RABEP2, Rab GTPase-binding effector protein 2 in Bos taurus

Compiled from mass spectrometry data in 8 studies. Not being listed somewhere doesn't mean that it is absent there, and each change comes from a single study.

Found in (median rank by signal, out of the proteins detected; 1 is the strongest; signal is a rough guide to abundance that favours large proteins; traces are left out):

- testis; no. 800 of 4400 (1 study)
- MDBK cells; no. 940 of 3100 (1 study)
- MDBK cells (Bos taurus with Caprine alphaherpesvirus 1); no. 970 of 3100 (1 study)
- granulosa cells; no. 1300 of 4100 (1 study)
- arcuate nucleus; no. 1400 of 4300 (1 study)
- kidney; no. 1700 of 5200 (1 study)
- submandibular gland; no. 1600 of 3100 (1 study)
- anterior pituitary; no. 2300 of 3800 (1 study)

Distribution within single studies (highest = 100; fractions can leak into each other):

- endometrium decellularized extracellular matrix 100, oviduct decellularized extracellular matrix 61, ovarian cortex decellularized extracellular matrix 53, ovarian medulla decellularized extracellular matrix 38

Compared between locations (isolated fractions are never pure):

- endometrium vs oviduct — Bos taurus decellularized extracellular matrix — 1.6x higher (n=10)